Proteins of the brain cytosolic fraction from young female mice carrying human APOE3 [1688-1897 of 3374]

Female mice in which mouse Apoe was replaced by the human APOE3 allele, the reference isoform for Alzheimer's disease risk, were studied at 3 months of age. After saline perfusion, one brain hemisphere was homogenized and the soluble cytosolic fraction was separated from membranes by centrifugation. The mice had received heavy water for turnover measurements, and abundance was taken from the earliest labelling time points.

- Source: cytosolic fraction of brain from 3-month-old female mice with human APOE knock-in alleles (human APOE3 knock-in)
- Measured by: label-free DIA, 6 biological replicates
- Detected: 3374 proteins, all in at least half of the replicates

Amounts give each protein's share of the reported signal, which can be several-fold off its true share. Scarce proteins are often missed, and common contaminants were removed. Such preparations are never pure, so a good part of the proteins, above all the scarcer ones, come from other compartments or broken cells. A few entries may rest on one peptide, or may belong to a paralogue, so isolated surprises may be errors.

Costars family protein ABRACL (Abracl) [Q4KML4]: 61 ppm; Ras-related protein Rab-3B (Rab3b) [Q9CZT8]: 60 ppm, known location: cell membrane and Golgi; Capping protein, Arp2/3 and myosin-I linker protein 2 (Carmil2) [Q3V3V9]: 60 ppm, known location: cytoplasm and cytoskeleton; Exocyst complex component 4 (Exoc4) [O35382]: 60 ppm, known location: midbody and midbody ring; Diphosphomevalonate decarboxylase (Mvd) [Q99JF5]: 60 ppm, known location: cytoplasm; E3 ubiquitin-protein ligase CHIP (Stub1) [Q9WUD1]: 60 ppm, known location: cytoplasm and nucleus; Myeloid leukemia factor 2 (Mlf2) [Q99KX1]: 60 ppm, known location: cytoplasm and nucleus; ADP-ribosylation factor 4 (Arf4) [P61750]: 60 ppm, known location: Golgi and membrane; Transthyretin (Ttr) [P07309]: 60 ppm, known location: secreted; Epoxide hydrolase 1 (Ephx1) [Q9D379]: 60 ppm, found in 3 of 6, known location: microsome membrane and endoplasmic reticulum; Large ribosomal subunit protein uL3 (Rpl3) [P27659]: 60 ppm, known location: nucleus and nucleolus; PRA1 family protein 3 (Arl6ip5) [Q8R5J9]: 60 ppm, known location: endoplasmic reticulum and cell membrane; Serine/threonine-protein phosphatase 2A 55 kDa regulatory subunit B delta isoform (Ppp2r2d) [Q925E7]: 60 ppm, known location: cytoplasm.
Pyridoxal-dependent decarboxylase domain-containing protein 1 (Pdxdc1) [Q99K01]: 60 ppm; Dual specificity mitogen-activated protein kinase kinase 6 (Map2k6) [P70236]: 59 ppm, known location: nucleus and cytoplasm; Methylosome subunit pICln (Clns1a) [Q61189]: 59 ppm, known location: cytoplasm and cytosol; Brefeldin A-inhibited guanine nucleotide-exchange protein 3 (Arfgef3) [Q3UGY8]: 59 ppm, known location: cytoplasmic vesicle and secretory vesicle; Protein HID1 (Hid1) [Q8R1F6]: 59 ppm, known location: cytoplasm and Golgi; Spliceosome associated factor 3, U4/U6 recycling protein (Sart3) [Q9JLI8]: 59 ppm, known location: nucleus and nucleoplasm; Homer protein homolog 3 (Homer3) [Q99JP6]: 59 ppm, known location: cytoplasm and postsynaptic density; Apoptosis regulator BAX (Bax) [Q07813]: 59 ppm, known location: mitochondrion and cytoplasm; EH domain-containing protein 4 (Ehd4) [Q9EQP2]: 59 ppm, known location: early endosome membrane and recycling endosome membrane; Hydroxymethylglutaryl-CoA synthase, cytoplasmic (Hmgcs1) [Q8JZK9]: 59 ppm, known location: cytoplasm; Splicing factor, proline- and glutamine-rich (Sfpq) [Q8VIJ6]: 59 ppm, known location: nucleus and cytoplasm; RNA-binding protein Musashi homolog 2 (Msi2) [Q920Q6]: 59 ppm, known location: cytoplasm; Hemopexin (Hpx) [Q91X72]: 59 ppm, known location: secreted.
AP-3 complex subunit sigma-1 (Ap3s1) [Q9DCR2]: 59 ppm, known location: Golgi and cytoplasmic vesicle membrane; Protein MTSS 2 (Mtss2) [Q6P9S0]: 59 ppm, known location: cytoplasm and cell projection; Serrate RNA effector molecule homolog (Srrt) [Q99MR6]: 58 ppm, known location: nucleus and nucleoplasm; DnaJ homolog subfamily A member 1 (Dnaja1) [P63037]: 58 ppm, known location: membrane and cytoplasm; Methylthioribulose-1-phosphate dehydratase (Apip) [Q9WVQ5]: 58 ppm, known location: cytoplasm; Superkiller complex protein 8 (Skic8) [Q9ERF3]: 58 ppm, known location: nucleus and cytoplasm; Alpha-2-macroglobulin receptor-associated protein (Lrpap1) [P55302]: 58 ppm, known location: rough endoplasmic reticulum lumen and endoplasmic reticulum; Calponin-2 (Cnn2) [Q08093]: 58 ppm; Quinone oxidoreductase-like protein 1 (Cryzl1) [Q921W4]: 58 ppm, known location: early endosome; UV excision repair protein RAD23 homolog A (Rad23a) [P54726]: 58 ppm, known location: nucleus; Cyclin-G-associated kinase (Gak) [Q99KY4]: 58 ppm, known location: cytoplasm and perinuclear region; Y-box-binding protein 1 (Ybx1) [P62960]: 58 ppm, known location: cytoplasm and nucleus; Ubiquilin-4 (Ubqln4) [Q99NB8]: 58 ppm, known location: nucleus and cytoplasm.
Elongation factor Ts, mitochondrial (Tsfm) [Q9CZR8]: 58 ppm, known location: mitochondrion; Mitochondrial import inner membrane translocase subunit Tim13 (Timm13) [P62075]: 58 ppm, known location: mitochondrion; Protein SEC13 homolog (Sec13) [Q9D1M0]: 58 ppm, known location: cytoplasmic vesicle and copii-coated vesicle membrane; Interactor protein for cytohesin exchange factors 1 (Ipcef1) [Q5DU31]: 58 ppm, known location: cytoplasm and cell membrane; Calponin-3 (Cnn3) [Q9DAW9]: 58 ppm; Poly(U)-binding-splicing factor PUF60 (Puf60) [Q3UEB3]: 57 ppm, known location: nucleus; Serine/threonine-protein kinase MARK1 (Mark1) [Q8VHJ5]: 57 ppm, known location: cell membrane and cytoplasm; General transcription factor II-I (Gtf2i) [Q9ESZ8]: 57 ppm, known location: cytoplasm and nucleus; Histone-binding protein RBBP4 (Rbbp4) [Q60972]: 57 ppm, known location: nucleus and chromosome; Ras-related protein Rab-31 (Rab31) [Q921E2]: 57 ppm, found in 3 of 6, known location: early endosome and Golgi; Lipopolysaccharide-responsive and beige-like anchor protein (Lrba) [Q9ESE1]: 57 ppm, known location: cell membrane and endoplasmic reticulum; Transmembrane emp24 domain-containing protein 10 (Tmed10) [Q9D1D4]: 57 ppm, known location: endoplasmic reticulum and Golgi; COMM domain-containing protein 9 (Commd9) [Q8K2Q0]: 57 ppm, known location: nucleus and cytoplasmic vesicle.
Sulfite oxidase, mitochondrial (Suox) [Q8R086]: 57 ppm, known location: mitochondrion; Sodium-dependent neutral amino acid transporter SLC6A17 (Slc6a17) [Q8BJI1]: 57 ppm, known location: cytoplasmic vesicle and secretory vesicle; IQ motif and SEC7 domain-containing protein 1 (Iqsec1) [Q8R0S2]: 57 ppm, known location: cytoplasm and nucleus; Rab11 family-interacting protein 5 (Rab11fip5) [Q8R361]: 57 ppm, known location: cytoplasm and recycling endosome membrane; MAP6 domain-containing protein 1 (Map6d1) [Q14BB9]: 57 ppm, known location: Golgi and cytoplasm; BAR/IMD domain-containing adapter protein 2 (Baiap2) [Q8BKX1]: 57 ppm, known location: cytoplasm and membrane; Intersectin-1 (Itsn1) [Q9Z0R4]: 57 ppm, known location: endomembrane system and synapse; Kinesin light chain 2 (Klc2) [O88448]: 57 ppm, known location: cytoplasm and cytoskeleton; Histone-arginine methyltransferase CARM1 (Carm1) [Q9WVG6]: 57 ppm, known location: nucleus and cytoplasm; Vesicular glutamate transporter 2 (Slc17a6) [Q8BLE7]: 56 ppm, known location: cytoplasmic vesicle and secretory vesicle; Osteoclast-stimulating factor 1 (Ostf1) [Q62422]: 56 ppm, known location: cytoplasm; Geranylgeranyl transferase type-2 subunit beta (Rabggtb) [P53612]: 56 ppm; Carbonic anhydrase 1 (Ca1) [P13634]: 56 ppm, known location: cytoplasm.
Huntingtin-interacting protein 1-related protein (Hip1r) [Q9JKY5]: 56 ppm, known location: cytoplasm and perinuclear region; CREB-regulated transcription coactivator 1 (Crtc1) [Q68ED7]: 56 ppm, known location: cytoplasm and nucleus; DnaJ homolog subfamily A member 2 (Dnaja2) [Q9QYJ0]: 56 ppm, known location: membrane; Striatin-4 (Strn4) [P58404]: 56 ppm, known location: cytoplasm and membrane; Striatin-interacting proteins 2 (Strip2) [Q8C9H6]: 56 ppm, found in 3 of 6, known location: cytoplasm; Acidic leucine-rich nuclear phosphoprotein 32 family member B (Anp32b) [Q9EST5]: 56 ppm, known location: nucleus; Diacylglycerol kinase theta (Dgkq) [Q6P5E8]: 56 ppm, known location: cytoplasm and cytosol; Disks large homolog 3 (Dlg3) [P70175]: 56 ppm; Small ribosomal subunit protein uS19 (Rps15) [P62843]: 56 ppm, known location: cytoplasm; Synergin gamma (Synrg) [Q5SV85]: 56 ppm, known location: cytoplasm and cytosol; Serine/threonine-protein kinase MRCK beta (Cdc42bpb) [Q7TT50]: 56 ppm, known location: cytoplasm and cell membrane; Leukocyte elastase inhibitor B (Serpinb1b) [Q8VHP7]: 56 ppm, known location: cytoplasm; Ubiquitin-like domain-containing CTD phosphatase 1 (Ublcp1) [Q8BGR9]: 56 ppm, known location: nucleus.
Ras-related protein Rab-21 (Rab21) [P35282]: 56 ppm, known location: endoplasmic reticulum and Golgi; Phospholysine phosphohistidine inorganic pyrophosphate phosphatase (Lhpp) [Q9D7I5]: 56 ppm, known location: cytoplasm and nucleus; Septin-8 (Septin8) [Q8CHH9]: 56 ppm, known location: cytoplasm and cytoskeleton; Citramalyl-CoA lyase, mitochondrial (Clybl) [Q8R4N0]: 55 ppm, known location: mitochondrion; Very-long-chain (3R)-3-hydroxyacyl-CoA dehydratase 3 (Hacd3) [Q8K2C9]: 55 ppm, known location: endoplasmic reticulum; Very-long-chain enoyl-CoA reductase (Tecr) [Q9CY27]: 55 ppm, known location: endoplasmic reticulum; Myotubularin-related protein 5 (Sbf1) [Q6ZPE2]: 55 ppm, known location: cytoplasm and perinuclear region; ATP synthase peripheral stalk subunit b, mitochondrial (Atp5pb) [Q9CQQ7]: 55 ppm, known location: mitochondrion; Aggrecan core protein (Acan) [Q61282]: 55 ppm, known location: secreted and extracellular space; Vacuolar protein sorting-associated protein 53 homolog (Vps53) [Q8CCB4]: 55 ppm, known location: Golgi and endosome membrane; 3-mercaptopyruvate sulfurtransferase (Mpst) [Q99J99]: 55 ppm, known location: cytoplasm and mitochondrion; Cation-dependent mannose-6-phosphate receptor (M6pr) [P24668]: 55 ppm, known location: lysosome; Tyrosine-protein phosphatase non-receptor type 23 (Ptpn23) [Q6PB44]: 55 ppm, known location: nucleus and cytoplasm.
U6 snRNA-associated Sm-like protein LSm8 (Lsm8) [Q6ZWM4]: 55 ppm, known location: nucleus; Catalase (Cat) [P24270]: 55 ppm, known location: peroxisome; Mannose-1-phosphate guanylyltransferase regulatory subunit alpha (Gmppa) [Q922H4]: 55 ppm, known location: cytoplasm; Ras-related protein Rab-5B (Rab5b) [P61021]: 55 ppm, known location: cell membrane and early endosome membrane; Vacuolar protein sorting-associated protein 45 (Vps45) [P97390]: 55 ppm, known location: Golgi and endosome membrane; Ubiquitin-associated protein 2-like (Ubap2l) [Q80X50]: 55 ppm, known location: nucleus and chromosome; Prolyl endopeptidase-like (Prepl) [Q8C167]: 55 ppm, known location: cytoplasm and cytosol; Casein kinase I isoform alpha (Csnk1a1) [Q8BK63]: 55 ppm, known location: cytoplasm and cytoskeleton; Ubiquinone biosynthesis protein COQ9, mitochondrial (Coq9) [Q8K1Z0]: 55 ppm, known location: mitochondrion; Cytosolic purine 5'-nucleotidase (Nt5c2) [Q3V1L4]: 55 ppm, known location: cytoplasm and cytosol; PRA1 family protein 2 (Praf2) [Q9JIG8]: 54 ppm, known location: endosome membrane; Importin-9 (Ipo9) [Q91YE6]: 54 ppm, known location: cytoplasm and nucleus; Threonine synthase-like 1 (Thnsl1) [Q8BH55]: 54 ppm.
Guanine nucleotide-binding protein G(I)/G(S)/G(O) subunit gamma-3 (Gng3) [P63216]: 54 ppm, known location: cell membrane; Cilia- and flagella-associated protein 36 (Cfap36) [Q8C6E0]: 54 ppm, known location: nucleus and cytoplasm; GTP-binding protein 1 (Gtpbp1) [O08582]: 54 ppm, known location: cytoplasm; Ras-related protein Rap-2b (Rap2b) [P61226]: 54 ppm, known location: recycling endosome membrane; Diacylglycerol kinase zeta (Dgkz) [Q80UP3]: 54 ppm, known location: nucleus and cytoplasm; Arfaptin-2 (Arfip2) [Q8K221]: 54 ppm, known location: Golgi; Fucose mutarotase (Fuom) [Q8R2K1]: 54 ppm; Glutathione S-transferase kappa 1 (Gstk1) [Q9DCM2]: 54 ppm, known location: mitochondrion; Zyxin (Zyx) [Q62523]: 54 ppm, known location: cytoplasm and cytoskeleton; Neural cell adhesion molecule 2 (Ncam2) [O35136]: 53 ppm, known location: cell membrane; Spectrin beta chain, erythrocytic (Sptb) [P15508]: 53 ppm, known location: cytoplasm and cytoskeleton; Tropomodulin-1 (Tmod1) [P49813]: 53 ppm, found in 3 of 6, known location: cytoplasm and cytoskeleton; Serine/arginine-rich splicing factor 5 (Srsf5) [O35326]: 53 ppm, found in 3 of 6, known location: nucleus.
Erlin-2 (Erlin2) [Q8BFZ9]: 53 ppm, known location: endoplasmic reticulum; cAMP-dependent protein kinase type I-beta regulatory subunit (Prkar1b) [P12849]: 53 ppm, known location: cell membrane; Aldehyde dehydrogenase X, mitochondrial (Aldh1b1) [Q9CZS1]: 53 ppm, known location: mitochondrion; Ubiquitin-associated and SH3 domain-containing protein B (Ubash3b) [Q8BGG7]: 53 ppm, known location: cytoplasm and nucleus; PDZ and LIM domain protein 1 (Pdlim1) [O70400]: 53 ppm, known location: cytoplasm and cytoskeleton; Ferrochelatase, mitochondrial (Fech) [P22315]: 53 ppm, known location: mitochondrion; WD repeat and FYVE domain-containing protein 3 (Wdfy3) [Q6VNB8]: 53 ppm, known location: nucleus and cytoplasm; Inactive phospholipase C-like protein 1 (Plcl1) [Q3USB7]: 53 ppm, known location: cytoplasm; ADP-ribose pyrophosphatase, mitochondrial (Nudt9) [Q8BVU5]: 53 ppm, known location: mitochondrion; Proteasome assembly chaperone 1 (Psmg1) [Q9JK23]: 53 ppm, known location: cytoplasm and endoplasmic reticulum; Vesicular inhibitory amino acid transporter (Slc32a1) [O35633]: 53 ppm, known location: cytoplasmic vesicle membrane and presynapse; Alpha-tubulin N-acetyltransferase 1 (Atat1) [Q8K341]: 53 ppm, known location: cytoplasm and membrane; Nardilysin (Nrdc) [Q8BHG1]: 53 ppm, known location: mitochondrion and cell projection.
Protein-lysine N-trimethyltransferase SMYD5 (Smyd5) [Q3TYX3]: 53 ppm, known location: cytoplasm; Mesencephalic astrocyte-derived neurotrophic factor (Manf) [Q9CXI5]: 53 ppm, known location: secreted and endoplasmic reticulum; Chloride intracellular channel protein 4 (Clic4) [Q9QYB1]: 53 ppm, known location: cytoplasm and cytoskeleton; CTP synthase 1 (Ctps1) [P70698]: 53 ppm, known location: cytoplasm and cytosol; Phospholipid hydroperoxide glutathione peroxidase GPX4 (Gpx4) [O70325]: 52 ppm, known location: mitochondrion and cytoplasm; Protein PBDC1 (Pbdc1) [Q9D0B6]: 52 ppm; Tyrosine-protein phosphatase non-receptor type 5 (Ptpn5) [P54830]: 52 ppm, known location: endoplasmic reticulum and cytoplasm; PEX5-related protein (Pex5l) [Q8C437]: 52 ppm, known location: cytoplasm and membrane; Glutamate receptor 2 (Gria2) [P23819]: 52 ppm, known location: cell membrane and postsynaptic cell membrane; Ubiquitin-conjugating enzyme E2 R2 (Ube2r2) [Q6ZWZ2]: 52 ppm; Mitogen-activated protein kinase 9 (Mapk9) [Q9WTU6]: 52 ppm, known location: cytoplasm and nucleus; Regulator of G-protein signaling 7 (Rgs7) [O54829]: 52 ppm, known location: cytoplasm and cytosol; Cyclin-dependent kinase 1 (Cdk1) [P11440]: 52 ppm, found in 3 of 6, known location: nucleus and cytoplasm.
Calcium/calmodulin-dependent protein kinase type II subunit gamma (Camk2g) [Q923T9]: 52 ppm, known location: sarcoplasmic reticulum membrane; Arf-GAP with SH3 domain, ANK repeat and PH domain-containing protein 1 (Asap1) [Q9QWY8]: 52 ppm, known location: cytoplasm and membrane; Protein phosphatase 1 regulatory subunit 14A (Ppp1r14a) [Q91VC7]: 52 ppm, known location: cytoplasm; S-adenosylhomocysteine hydrolase-like protein 1 (Ahcyl1) [Q80SW1]: 52 ppm, known location: endoplasmic reticulum and cytoplasm; Complement C1q subcomponent subunit B (C1qb) [P14106]: 52 ppm, known location: secreted and cell surface; Eukaryotic translation initiation factor 3 subunit H (Eif3h) [Q91WK2]: 52 ppm, known location: cytoplasm; Phosphatidate cytidylyltransferase 2 (Cds2) [Q99L43]: 52 ppm, known location: endoplasmic reticulum; Calcium/calmodulin-dependent protein kinase kinase 1 (Camkk1) [Q8VBY2]: 52 ppm, known location: cytoplasm and nucleus; Dipeptidyl peptidase 9 (Dpp9) [Q8BVG4]: 52 ppm, known location: cytoplasm and cytosol; Neural cell adhesion molecule L1-like protein (Chl1) [P70232]: 52 ppm, known location: cell membrane and secreted; Ras-related protein Rab-4A (Rab4a) [P56371]: 52 ppm, known location: membrane and cytoplasm; Microtubule-associated protein 1S (Map1s) [Q8C052]: 52 ppm, known location: nucleus and cytoplasm; Voltage-gated potassium channel subunit beta-2 (Kcnab2) [P62482]: 52 ppm, known location: cytoplasm and membrane.
Soluble lamin-associated protein of 75 kDa (Fam169a) [Q5XG69]: 52 ppm, known location: nucleus; Cell adhesion molecule 3 (Cadm3) [Q99N28]: 52 ppm, known location: cell membrane and cell junction; Phosphatidylinositide phosphatase SAC2 (Inpp5f) [Q8CDA1]: 52 ppm, known location: membrane and clathrin-coated pit; Adenylate cyclase type 5 (Adcy5) [P84309]: 52 ppm, known location: cell membrane and cell projection; Histone-binding protein RBBP7 (Rbbp7) [Q60973]: 51 ppm, known location: nucleus; GRIP1-associated protein 1 (Gripap1) [Q8VD04]: 51 ppm, known location: early endosome membrane and recycling endosome membrane; Protein phosphatase 1G (Ppm1g) [Q61074]: 51 ppm, known location: nucleus and membrane; NADPH:adrenodoxin oxidoreductase, mitochondrial (Fdxr) [Q61578]: 51 ppm, known location: mitochondrion; Endoplasmic reticulum junction formation protein lunapark (Lnpk) [Q7TQ95]: 51 ppm, known location: endoplasmic reticulum; Charged multivesicular body protein 7 (Chmp7) [Q8R1T1]: 51 ppm, known location: cytoplasm and nucleus; Vacuolar protein-sorting-associated protein 25 (Vps25) [Q9CQ80]: 51 ppm, known location: cytoplasm and endosome membrane; Nucleobindin-1 (Nucb1) [Q02819]: 51 ppm, known location: Golgi and cytoplasm; Deoxyguanosine kinase, mitochondrial (Dguok) [Q9QX60]: 51 ppm, known location: mitochondrion and cytoplasm.
Homer protein homolog 1 (Homer1) [Q9Z2Y3]: 51 ppm, known location: cytoplasm and postsynaptic density; UMP-CMP kinase 2, mitochondrial (Cmpk2) [Q3U5Q7]: 51 ppm, known location: mitochondrion; Nuclear protein localization protein 4 homolog (Nploc4) [P60670]: 51 ppm, known location: cytoplasm and cytosol; C-Jun-amino-terminal kinase-interacting protein 3 (Mapk8ip3) [Q9ESN9]: 51 ppm, known location: cytoplasm and Golgi; Serine/threonine-protein phosphatase PP1-gamma catalytic subunit (Ppp1cc) [P63087]: 51 ppm, known location: cytoplasm and nucleus; Serine/threonine-protein phosphatase 2A 56 kDa regulatory subunit alpha isoform (Ppp2r5a) [Q6PD03]: 50 ppm, known location: cytoplasm and nucleus; U6 snRNA-associated Sm-like protein LSm3 (Lsm3) [P62311]: 50 ppm, known location: nucleus; Serine/threonine-protein kinase mTOR (Mtor) [Q9JLN9]: 50 ppm, known location: lysosome and endoplasmic reticulum; Cleavage and polyadenylation specificity factor subunit 5 (Nudt21) [Q9CQF3]: 50 ppm, known location: nucleus and cytoplasm; Large ribosomal subunit protein eL34 (Rpl34) [Q9D1R9]: 50 ppm, found in 3 of 6, known location: cytoplasm and cytosol; Protein S100-A13 (S100a13) [P97352]: 50 ppm, known location: cytoplasm and secreted; Kynurenine--oxoglutarate transaminase 1 (Kyat1) [Q8BTY1]: 50 ppm, known location: cytoplasm and cytosol; E3 ubiquitin-protein ligase UBR5 (Ubr5) [Q80TP3]: 50 ppm, known location: nucleus and cytoplasm.
Cytosolic 5'-nucleotidase 3A (Nt5c3a) [Q9D020]: 50 ppm, known location: cytoplasm; Ribosomal protein S6 kinase alpha-2 (Rps6ka2) [Q9WUT3]: 50 ppm, known location: nucleus and cytoplasm; Ras-related GTP-binding protein C (Rragc) [Q99K70]: 50 ppm, known location: cytoplasm and nucleus; Phospholipid transfer protein C2CD2L (C2cd2l) [Q80X80]: 50 ppm, known location: endoplasmic reticulum and cell membrane; Regulatory-associated protein of mTOR (Rptor) [Q8K4Q0]: 50 ppm, known location: cytoplasm and lysosome; Rab GTPase-activating protein 1 (Rabgap1) [A2AWA9]: 50 ppm, known location: cytoplasm and cytosol; Coatomer subunit zeta-1 (Copz1) [P61924]: 50 ppm, known location: cytoplasm and Golgi; TP53-binding protein 1 (Tp53bp1) [P70399]: 50 ppm, known location: nucleus and chromosome; Dolichyl-diphosphooligosaccharide--protein glycosyltransferase subunit 2 (Rpn2) [Q9DBG6]: 50 ppm, known location: endoplasmic reticulum; Non-selective voltage-gated ion channel VDAC2 (Vdac2) [Q60930]: 50 ppm, known location: mitochondrion and membrane; Thioredoxin-related transmembrane protein 4 (Tmx4) [Q8C0L0]: 49 ppm, known location: nucleus and endoplasmic reticulum; Tubulin-specific chaperone cofactor E-like protein (Tbcel) [Q8C5W3]: 49 ppm, known location: cytoplasm and cytoskeleton; cAMP and cAMP-inhibited cGMP 3',5'-cyclic phosphodiesterase 10A (Pde10a) [Q8CA95]: 49 ppm, known location: cytoplasm and cytosol.
Protein piccolo (Pclo) [Q9QYX7]: 49 ppm, known location: presynaptic active zone; Dual specificity mitogen-activated protein kinase kinase 2 (Map2k2) [Q63932]: 49 ppm, known location: cytoplasm and membrane; Inositol-tetrakisphosphate 1-kinase (Itpk1) [Q8BYN3]: 49 ppm; Cytochrome c oxidase subunit NDUFA4 (Ndufa4) [Q62425]: 49 ppm, found in 5 of 6, known location: mitochondrion; SCY1-like protein 2 (Scyl2) [Q8CFE4]: 49 ppm, known location: cytoplasmic vesicle and clathrin-coated vesicle; Amyloid-beta precursor protein (App) [P12023]: 49 ppm, known location: cell membrane and membrane; Reticulocalbin-2 (Rcn2) [Q8BP92]: 49 ppm, known location: endoplasmic reticulum; Leucine zipper transcription factor-like protein 1 (Lztfl1) [Q9JHQ5]: 49 ppm, known location: cytoplasm; F-box only protein 7 (Fbxo7) [Q3U7U3]: 49 ppm, known location: cytoplasm and nucleus; Microtubule-actin cross-linking factor 1, isoforms 1/2/3/4 (Macf1) [Q9QXZ0]: 49 ppm, known location: cytoplasm and cytoskeleton; Isobutyryl-CoA dehydrogenase, mitochondrial (Acad8) [Q9D7B6]: 49 ppm, known location: mitochondrion; ATP-dependent Clp protease proteolytic subunit, mitochondrial (Clpp) [O88696]: 49 ppm, known location: mitochondrion; Phosphatidylinositol-3-phosphate phosphatase MTMR1 (Mtmr1) [Q9Z2C4]: 49 ppm, known location: cell membrane and cytoplasm.
E3 ubiquitin-protein ligase ARIH1 (Arih1) [Q9Z1K5]: 48 ppm, known location: cytoplasm and nucleus; Transferrin receptor protein 1 (Tfrc) [Q62351]: 48 ppm, known location: cell membrane and melanosome.